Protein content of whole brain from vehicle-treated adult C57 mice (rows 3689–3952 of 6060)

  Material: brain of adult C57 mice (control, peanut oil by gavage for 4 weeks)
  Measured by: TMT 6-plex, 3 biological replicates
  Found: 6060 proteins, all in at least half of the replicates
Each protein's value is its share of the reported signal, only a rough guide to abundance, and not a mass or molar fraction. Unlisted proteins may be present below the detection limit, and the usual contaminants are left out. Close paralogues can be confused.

Sar1a (Small COPII coat GTPase SAR1A) [P36536]: 53 ppm; Cog7 (Conserved oligomeric Golgi complex subunit 7) [Q3UM29]: 53 ppm; Uqcrq (Cytochrome b-c1 complex subunit 8) [Q9CQ69]: 53 ppm; Ephb6 (Ephrin type-B receptor 6) [O08644]: 53 ppm; Eefsec (Selenocysteine-specific elongation factor) [Q9JHW4]: 53 ppm; Os9 (Protein OS-9) [Q8K2C7]: 53 ppm; Pip5k1a (Phosphatidylinositol 4-phosphate 5-kinase type-1 alpha) [P70182]: 53 ppm; Bag3 (BAG family molecular chaperone regulator 3) [Q9JLV1]: 53 ppm; Ggact (Gamma-glutamylaminecyclotransferase) [Q923B0]: 53 ppm; Ppp1r3f (Protein phosphatase 1 regulatory subunit 3F) [Q9JIG4]: 53 ppm; Bsdc1 (BSD domain-containing protein 1) [Q80Y55]: 53 ppm; Mical1 ([F-actin]-monooxygenase MICAL1) [Q8VDP3]: 53 ppm; Tbl2 (Transducin beta-like protein 2) [Q9R099]: 53 ppm; Smpd4 (Sphingomyelin phosphodiesterase 4) [Q6ZPR5]: 53 ppm; Selenom (Selenoprotein M) [Q8VHC3]: 53 ppm; Gale (UDP-glucose 4-epimerase) [Q8R059]: 53 ppm; Nrip3 (Nuclear receptor-interacting protein 3) [Q9JJR9]: 53 ppm; Tmed10 (Transmembrane emp24 domain-containing protein 10) [Q9D1D4]: 53 ppm; Cnpy2 (Protein canopy homolog 2) [Q9QXT0]: 53 ppm; Snapin (SNARE-associated protein Snapin) [Q9Z266]: 53 ppm; Tub (Tubby protein) [P50586]: 53 ppm; Des (Desmin) [P31001]: 52 ppm; Sdcbp (Syntenin-1) [O08992]: 52 ppm.
Smad4 (Mothers against decapentaplegic homolog 4) [P97471]: 52 ppm; Iah1 (Isoamyl acetate-hydrolyzing esterase 1 homolog) [Q9DB29]: 52 ppm; Mrpl47 (Large ribosomal subunit protein uL29m) [Q8K2Y7]: 52 ppm; Igf1r (Insulin-like growth factor 1 receptor) [Q60751]: 52 ppm; Terf2ip (Telomeric repeat-binding factor 2-interacting protein 1) [Q91VL8]: 52 ppm; Garnl3 (GTPase-activating Rap/Ran-GAP domain-like protein 3) [Q3V0G7]: 52 ppm; Cpne2 (Copine-2) [P59108]: 52 ppm; Eef1e1 (Eukaryotic translation elongation factor 1 epsilon-1) [Q9D1M4]: 52 ppm; Msh2 (DNA mismatch repair protein Msh2) [P43247]: 52 ppm; Tceal3 (Transcription elongation factor A protein-like 3) [Q8R0A5]: 52 ppm; Nek9 (Serine/threonine-protein kinase Nek9) [Q8K1R7]: 52 ppm; Mtres1 (Mitochondrial transcription rescue factor 1) [Q9CQF4]: 52 ppm; Ociad2 (OCIA domain-containing protein 2) [Q9D8W7]: 52 ppm; Osbpl9 (Oxysterol-binding protein-related protein 9) [A2A8Z1]: 52 ppm; GOLGA7B (Golgin subfamily A member 7B) [Q9D428]: 52 ppm; Mrpl12 (Large ribosomal subunit protein bL12m) [Q9DB15]: 52 ppm; Ppp1r37 (Protein phosphatase 1 regulatory subunit 37) [Q8BKR5]: 52 ppm; Pnpla8 (Calcium-independent phospholipase A2-gamma) [Q8K1N1]: 52 ppm; Scg5 (Neuroendocrine protein 7B2) [P12961]: 52 ppm; Q91WE4 (UPF0729 protein C18orf32 homolog): 52 ppm; Kcnt1 (Potassium channel subfamily T member 1) [Q6ZPR4]: 52 ppm; Larp4b (La-related protein 4B) [Q6A0A2]: 52 ppm; Tyw5 (tRNA wybutosine-synthesizing protein 5) [A2RSX7]: 52 ppm.
Fdx2 (Ferredoxin-2, mitochondrial) [Q9CPW2]: 52 ppm; Mrps2 (Small ribosomal subunit protein uS2m) [Q924T2]: 52 ppm; Trappc13 (Trafficking protein particle complex subunit 13) [Q3TIR1]: 52 ppm; Rell2 (RELT-like protein 2) [Q8BRJ3]: 52 ppm; Rit2 (GTP-binding protein Rit2) [P70425]: 52 ppm; Hmga1 (High mobility group protein HMG-I/HMG-Y) [P17095]: 51 ppm; Rusf1 (RUS family member 1) [Q91W34]: 51 ppm; Dennd11 (DENN domain-containing protein 11) [Q3UHG7]: 51 ppm; Kiaa0319l (Dyslexia-associated protein KIAA0319-like protein) [Q8K135]: 51 ppm; Cryzl2 (Quinone oxidoreductase-like protein 2) [Q3UNZ8]: 51 ppm; Mb21d2 (Nucleotidyltransferase MB21D2) [Q8C525]: 51 ppm; Mrps26 (Small ribosomal subunit protein mS26) [Q80ZS3]: 51 ppm; Lrrc8c (Volume-regulated anion channel subunit LRRC8C) [Q8R502]: 51 ppm; Fam107b (Protein FAM107B) [Q3TGF2]: 51 ppm; Apba2 (Amyloid-beta A4 precursor protein-binding family A member 2) [P98084]: 51 ppm; Nudt12 (NAD-capped RNA hydrolase NUDT12) [Q9DCN1]: 51 ppm; Custos (Protein CUSTOS) [Q3UY34]: 51 ppm; Dnajc19 (Mitochondrial import inner membrane translocase subunit TIM14) [Q9CQV7]: 51 ppm; Mrps6 (Small ribosomal subunit protein bS6m) [P58064]: 51 ppm; Znf512 (Zinc finger protein 512) [Q69Z99]: 51 ppm; Rprd1b (Regulation of nuclear pre-mRNA domain-containing protein 1B) [Q9CSU0]: 51 ppm; Jph4 (Junctophilin-4) [Q80WT0]: 51 ppm; Sntb1 (Beta-1-syntrophin) [Q99L88]: 51 ppm.
Kcnj10 (ATP-sensitive inward rectifier potassium channel 10) [Q9JM63]: 51 ppm; Aqr (RNA helicase aquarius) [Q8CFQ3]: 51 ppm; Poglut1 (Protein O-glucosyltransferase 1) [Q8BYB9]: 51 ppm; Zc3h18 (Zinc finger CCCH domain-containing protein 18) [Q0P678]: 51 ppm; Rpl8 (Large ribosomal subunit protein uL2) [P62918]: 50 ppm; Nat8l (N-acetylaspartate synthetase) [Q3UGX3]: 50 ppm; Mtr (Methionine synthase) [A6H5Y3]: 50 ppm; Ermp1 (Endoplasmic reticulum metallopeptidase 1) [Q3UVK0]: 50 ppm; Cyth1 (Cytohesin-1) [Q9QX11]: 50 ppm; Fer (Tyrosine-protein kinase Fer) [P70451]: 50 ppm; Stmn4 (Stathmin-4) [P63042]: 50 ppm; Evi5 (Ecotropic viral integration site 5 protein) [P97366]: 50 ppm; Strbp (Spermatid perinuclear RNA-binding protein) [Q91WM1]: 50 ppm; Letmd1 (LETM1 domain-containing protein 1) [Q924L1]: 50 ppm; Myorg (Myogenesis-regulating glycosidase) [Q69ZQ1]: 50 ppm; Entpd1 (Ectonucleoside triphosphate diphosphohydrolase 1) [P55772]: 50 ppm; Pnck (Calcium/calmodulin-dependent protein kinase type 1B) [Q9QYK9]: 50 ppm; Taco1 (Translational activator of cytochrome c oxidase 1) [Q8K0Z7]: 50 ppm; Acbd6 (Acyl-CoA-binding domain-containing protein 6) [Q9D061]: 50 ppm; Adi1 (Acireductone dioxygenase) [Q99JT9]: 50 ppm; Rps6ka3 (Ribosomal protein S6 kinase alpha-3) [P18654]: 50 ppm; Poldip2 (Polymerase delta-interacting protein 2) [Q91VA6]: 50 ppm; Myl1/Myl3 (Myosin light chain 1/3, skeletal muscle isoform) [P05977]: 50 ppm.
Ncoa1 (Nuclear receptor coactivator 1) [P70365]: 50 ppm; Kcnj4 (Inward rectifier potassium channel 4) [P52189]: 50 ppm; Ptgr3 (Prostaglandin reductase-3) [Q8BGC4]: 50 ppm; Sec61a2 (Protein transport protein Sec61 subunit alpha isoform 2) [Q9JLR1]: 50 ppm; Lrrfip1 (Leucine-rich repeat flightless-interacting protein 1) [Q3UZ39]: 50 ppm; Dmac2l (ATP synthase subunit s, mitochondrial) [Q9CRA7]: 50 ppm; Coq8a (Atypical kinase COQ8A, mitochondrial) [Q60936]: 50 ppm; Ptk7 (Inactive tyrosine-protein kinase 7) [Q8BKG3]: 50 ppm; Sypl1 (Synaptophysin-like protein 1) [O09117]: 50 ppm; Rpl18 (Large ribosomal subunit protein eL18) [P35980]: 50 ppm; Opa3 (Optic atrophy 3 protein homolog) [Q505D7]: 49 ppm; Ptprj (Receptor-type tyrosine-protein phosphatase eta) [Q64455]: 49 ppm; Tbc1d5 (TBC1 domain family member 5) [Q80XQ2]: 49 ppm; Mt1 (Metallothionein-1) [P02802]: 49 ppm; Rps27 (Small ribosomal subunit protein eS27) [Q6ZWU9]: 49 ppm; Peak1 (Inactive tyrosine-protein kinase PEAK1) [Q69Z38]: 49 ppm; Ccny (Cyclin-Y) [Q8BGU5]: 49 ppm; Msi1 (RNA-binding protein Musashi homolog 1) [Q61474]: 49 ppm; Ppp1r11 (E3 ubiquitin-protein ligase PPP1R11) [Q8K1L5]: 49 ppm; Celf1 (CUGBP Elav-like family member 1) [P28659]: 49 ppm; Cpped1 (Serine/threonine-protein phosphatase CPPED1) [Q8BFS6]: 49 ppm; Sash1 (SAM and SH3 domain-containing protein 1) [P59808]: 49 ppm; Dnajc16 (DnaJ homolog subfamily C member 16) [Q80TN4]: 49 ppm.
Acbd3 (Golgi resident protein GCP60) [Q8BMP6]: 49 ppm; Borcs6 (BLOC-1-related complex subunit 6) [Q9D6W8]: 49 ppm; Adarb1 (Double-stranded RNA-specific editase 1) [Q91ZS8]: 49 ppm; Rpl19 (Large ribosomal subunit protein eL19) [P84099]: 49 ppm; S100a6 (Protein S100-A6) [P14069]: 49 ppm; Mtmr12 (Myotubularin-related protein 12) [Q80TA6]: 49 ppm; Gatd1 (Glutamine amidotransferase-like class 1 domain-containing protein 1) [Q8BFQ8]: 49 ppm; Msi2 (RNA-binding protein Musashi homolog 2) [Q920Q6]: 49 ppm; Gfod1 (Glucose-fructose oxidoreductase domain-containing protein 1) [Q3UHD2]: 49 ppm; Nup54 (Nuclear pore complex protein Nup54) [Q8BTS4]: 49 ppm; Elavl3 (ELAV-like protein 3) [Q60900]: 49 ppm; Mief1 (Mitochondrial dynamics protein MID51) [Q8BGV8]: 49 ppm; Ublcp1 (Ubiquitin-like domain-containing CTD phosphatase 1) [Q8BGR9]: 49 ppm; Arf6 (ADP-ribosylation factor 6) [P62331]: 49 ppm; Ccs (Copper chaperone for superoxide dismutase) [Q9WU84]: 49 ppm; Gmpr2 (GMP reductase 2) [Q99L27]: 49 ppm; Lhfpl4 (LHFPL tetraspan subfamily member 4 protein) [Q5U4E0]: 49 ppm; H2az2/H2az1 (Histone H2A.V) [Q3THW5]: 49 ppm; Tapt1 (Transmembrane anterior posterior transformation protein 1) [Q4VBD2]: 48 ppm; Pfdn5 (Prefoldin subunit 5) [Q9WU28]: 48 ppm; Mogs (Mannosyl-oligosaccharide glucosidase) [Q80UM7]: 48 ppm; Pkia (cAMP-dependent protein kinase inhibitor alpha) [P63248]: 48 ppm; Tstd3 (Thiosulfate sulfurtransferase/rhodanese-like domain-containing protein 3) [Q9D0B5]: 48 ppm.
Stx8 (Syntaxin-8) [O88983]: 48 ppm; Lgi2 (Leucine-rich repeat LGI family member 2) [Q8K4Z0]: 48 ppm; Ttyh2 (Protein tweety homolog 2) [Q3TH73]: 48 ppm; Mib1 (E3 ubiquitin-protein ligase MIB1) [Q80SY4]: 48 ppm; Ipcef1 (Interactor protein for cytohesin exchange factors 1) [Q5DU31]: 48 ppm; Prkab2 (5'-AMP-activated protein kinase subunit beta-2) [Q6PAM0]: 48 ppm; Nufip2 (FMR1-interacting protein NUFIP2) [Q5F2E7]: 48 ppm; Mdga1 (MAM domain-containing glycosylphosphatidylinositol anchor protein 1) [Q0PMG2]: 48 ppm; Sdf4 (45 kDa calcium-binding protein) [Q61112]: 48 ppm; Rhof (Rho-related GTP-binding protein RhoF) [Q8BYP3]: 48 ppm; Slc10a4 (Sodium/bile acid cotransporter 4) [Q3UEZ8]: 48 ppm; Mrpl41 (Large ribosomal subunit protein mL41) [Q9CQN7]: 48 ppm; Tomm40l (Mitochondrial import receptor subunit TOM40B) [Q9CZR3]: 48 ppm; Cep128 (Centrosomal protein of 128 kDa) [Q8BI22]: 48 ppm; Ddx3y (ATP-dependent RNA helicase DDX3Y) [Q62095]: 48 ppm; Fam91a1 (Protein FAM91A1) [Q3UVG3]: 48 ppm; Mrps30 (Large ribosomal subunit protein mL65) [Q9D0G0]: 48 ppm; Itga7 (Integrin alpha-7) [Q61738]: 48 ppm; Eogt (EGF domain-specific O-linked N-acetylglucosamine transferase) [Q8BYW9]: 48 ppm; Hsd17b8 ((3R)-3-hydroxyacyl-CoA dehydrogenase) [P50171]: 48 ppm; Stambp (STAM-binding protein) [Q9CQ26]: 48 ppm; Elp4 (Elongator complex protein 4) [Q9ER73]: 48 ppm; Dad1 (Dolichyl-diphosphooligosaccharide--protein glycosyltransferase subunit DAD1) [P61804]: 48 ppm.
Pld1 (Phospholipase D1) [Q9Z280]: 48 ppm; Xdh (Xanthine dehydrogenase/oxidase) [Q00519]: 48 ppm; Rbfox3 (RNA binding protein fox-1 homolog 3) [Q8BIF2]: 48 ppm; Gfer (FAD-linked sulfhydryl oxidase ALR) [P56213]: 48 ppm; Gmppa (Mannose-1-phosphate guanylyltransferase regulatory subunit alpha) [Q922H4]: 48 ppm; Synpo2 (Synaptopodin-2) [Q91YE8]: 48 ppm; Enpp2 (Autotaxin) [Q9R1E6]: 48 ppm; Dglucy (D-glutamate cyclase, mitochondrial) [Q8BH86]: 48 ppm; Prkag1 (5'-AMP-activated protein kinase subunit gamma-1) [O54950]: 48 ppm; Dock11 (Dedicator of cytokinesis protein 11) [A2AF47]: 47 ppm; Washc1 (WASH complex subunit 1) [Q8VDD8]: 47 ppm; Rbbp9 (Serine hydrolase RBBP9) [O88851]: 47 ppm; Bag1 (BAG family molecular chaperone regulator 1) [Q60739]: 47 ppm; Fam13c (Protein FAM13C) [Q9DBR2]: 47 ppm; Mrpl39 (Large ribosomal subunit protein mL39) [Q9JKF7]: 47 ppm; Mertk (Tyrosine-protein kinase Mer) [Q60805]: 47 ppm; Ppm1k (Protein phosphatase Mn(2+)-dependent 1K) [Q8BXN7]: 47 ppm; Srsf10 (Serine/arginine-rich splicing factor 10) [Q9R0U0]: 47 ppm; Anapc1 (Anaphase-promoting complex subunit 1) [P53995]: 47 ppm; Lima1 (LIM domain and actin-binding protein 1) [Q9ERG0]: 47 ppm; Cdk5rap3 (CDK5 regulatory subunit-associated protein 3) [Q99LM2]: 47 ppm; Cherp (Calcium homeostasis endoplasmic reticulum protein) [Q8CGZ0]: 47 ppm; Mrpl22 (Large ribosomal subunit protein uL22m) [Q8BU88]: 47 ppm.
Snrpb2 (U2 small nuclear ribonucleoprotein B'') [Q9CQI7]: 47 ppm; Rap2c (Ras-related protein Rap-2c) [Q8BU31]: 47 ppm; Xpnpep3 (Xaa-Pro aminopeptidase 3) [B7ZMP1]: 47 ppm; Cntnap4 (Contactin-associated protein-like 4) [Q99P47]: 47 ppm; Usp25 (Ubiquitin carboxyl-terminal hydrolase 25) [P57080]: 47 ppm; Ark2n (Protein ARK2N) [Q8BH50]: 47 ppm; Ache (Acetylcholinesterase) [P21836]: 47 ppm; Metap1 (Methionine aminopeptidase 1) [Q8BP48]: 47 ppm; Fbl (rRNA 2'-O-methyltransferase fibrillarin) [P35550]: 47 ppm; Uqcc1 (Ubiquinol-cytochrome c reductase complex assembly factor 1) [Q9CWU6]: 47 ppm; Adcy3 (Adenylate cyclase type 3) [Q8VHH7]: 47 ppm; Stx18 (Syntaxin-18) [Q8VDS8]: 47 ppm; Slc38a1 (Sodium-coupled neutral amino acid symporter 1) [Q8K2P7]: 47 ppm; Sun2 (SUN domain-containing protein 2) [Q8BJS4]: 47 ppm; Hace1 (E3 ubiquitin-protein ligase HACE1) [Q3U0D9]: 47 ppm; Gstm2 (Glutathione S-transferase Mu 2) [P15626]: 47 ppm; Erbin (Erbin) [Q80TH2]: 47 ppm; Fnta (Protein farnesyltransferase/geranylgeranyltransferase type-1 subunit alpha) [Q61239]: 47 ppm; Tlnrd1 (Talin rod domain-containing protein 1) [Q9ERE8]: 46 ppm; Ngly1 (Peptide-N(4)-(N-acetyl-beta-glucosaminyl)asparagine amidase) [Q9JI78]: 46 ppm; Ehd2 (EH domain-containing protein 2) [Q8BH64]: 46 ppm; Ptpdc1 (Protein tyrosine phosphatase domain-containing protein 1) [Q6NZK8]: 46 ppm; Tpd52l1 (Tumor protein D53) [O54818]: 46 ppm.
Kirrel3 (Kin of IRRE-like protein 3) [Q8BR86]: 46 ppm; Lsm14b (Protein LSM14 homolog B) [Q8CGC4]: 46 ppm; Ptgs1 (Prostaglandin G/H synthase 1) [P22437]: 46 ppm; Atp6ap2 (Renin receptor) [Q9CYN9]: 46 ppm; Slitrk5 (SLIT and NTRK-like protein 5) [Q810B7]: 46 ppm; Syt13 (Synaptotagmin-13) [Q9EQT6]: 46 ppm; Gyg1 (Glycogenin-1) [Q9R062]: 46 ppm; Tbc1d13 (TBC1 domain family member 13) [Q8R3D1]: 46 ppm; Q9CYI0 (Protein Njmu-R1): 46 ppm; Cmtm5 (CKLF-like MARVEL transmembrane domain-containing protein 5) [Q9D6G9]: 46 ppm; Hspa14 (Heat shock 70 kDa protein 14) [Q99M31]: 46 ppm; Xab2 (Pre-mRNA-splicing factor SYF1) [Q9DCD2]: 46 ppm; Osbpl3 (Oxysterol-binding protein-related protein 3) [Q9DBS9]: 46 ppm; Cuedc2 (CUE domain-containing protein 2) [Q9CXX9]: 46 ppm; Gclm (Glutamate--cysteine ligase regulatory subunit) [O09172]: 46 ppm; Cog5 (Conserved oligomeric Golgi complex subunit 5) [Q8C0L8]: 46 ppm; Hmgcs2 (Hydroxymethylglutaryl-CoA synthase, mitochondrial) [P54869]: 46 ppm; Tmcc3 (Transmembrane and coiled-coil domain protein 3) [Q8R310]: 46 ppm; Ttyh1 (Protein tweety homolog 1) [Q9D3A9]: 46 ppm; Mbd3 (Methyl-CpG-binding domain protein 3) [Q9Z2D8]: 46 ppm; Spire1 (Protein spire homolog 1) [Q52KF3]: 46 ppm; Wwox (WW domain-containing oxidoreductase) [Q91WL8]: 46 ppm; Cx3cl1 (Fractalkine) [O35188]: 46 ppm.
Mfn1 (Mitofusin-1) [Q811U4]: 46 ppm; Commd3 (COMM domain-containing protein 3) [Q63829]: 46 ppm; Safb2 (Scaffold attachment factor B2) [Q80YR5]: 46 ppm; Taok3 (Serine/threonine-protein kinase TAO3) [Q8BYC6]: 46 ppm; Dner (Delta and Notch-like epidermal growth factor-related receptor) [Q8JZM4]: 46 ppm; Sidt1 (SID1 transmembrane family member 1) [Q6AXF6]: 46 ppm; Hexa (Beta-hexosaminidase subunit alpha) [P29416]: 46 ppm; Dguok (Deoxyguanosine kinase, mitochondrial) [Q9QX60]: 46 ppm; Rpl36 (Large ribosomal subunit protein eL36) [P47964]: 46 ppm; Opalin (Opalin) [Q7M750]: 46 ppm; Nup160 (Nuclear pore complex protein Nup160) [Q9Z0W3]: 46 ppm; Glyr1 (Cytokine-like nuclear factor N-PAC) [Q922P9]: 46 ppm; Akt2 (RAC-beta serine/threonine-protein kinase) [Q60823]: 45 ppm; Snx25 (Sorting nexin-25) [Q3ZT31]: 45 ppm; Mrpl28 (Large ribosomal subunit protein bL28m) [Q9D1B9]: 45 ppm; Mrpl53 (Large ribosomal subunit protein mL53) [Q9D1H8]: 45 ppm; Palld (Palladin) [Q9ET54]: 45 ppm; Rpl22 (Large ribosomal subunit protein eL22) [P67984]: 45 ppm; Phkg1 (Phosphorylase b kinase gamma catalytic chain, skeletal muscle/heart isoform) [P07934]: 45 ppm; Irgm1 (Immunity-related GTPase family M protein 1) [Q60766]: 45 ppm; Ncor2 (Nuclear receptor corepressor 2) [Q9WU42]: 45 ppm; Inppl1 (Phosphatidylinositol 3,4,5-trisphosphate 5-phosphatase 2) [Q6P549]: 45 ppm; Triap1 (TP53-regulated inhibitor of apoptosis 1) [Q9D8Z2]: 45 ppm.
Igbp1 (Immunoglobulin-binding protein 1) [Q61249]: 45 ppm; Tmem43 (Transmembrane protein 43) [Q9DBS1]: 45 ppm; Babam2 (BRISC and BRCA1-A complex member 2) [Q8K3W0]: 45 ppm; Mrps23 (Small ribosomal subunit protein mS23) [Q8VE22]: 45 ppm; Rabif (Guanine nucleotide exchange factor MSS4) [Q91X96]: 45 ppm; Mrpl21 (Large ribosomal subunit protein bL21m) [Q9D1N9]: 45 ppm; Sf1 (Splicing factor 1) [Q64213]: 45 ppm; Slc9a7 (Sodium/hydrogen exchanger 7) [Q8BLV3]: 45 ppm; Tbcel (Tubulin-specific chaperone cofactor E-like protein) [Q8C5W3]: 45 ppm; Acsl4 (Long-chain-fatty-acid--CoA ligase 4) [Q9QUJ7]: 45 ppm; Npepl1 (Probable aminopeptidase NPEPL1) [Q6NSR8]: 45 ppm.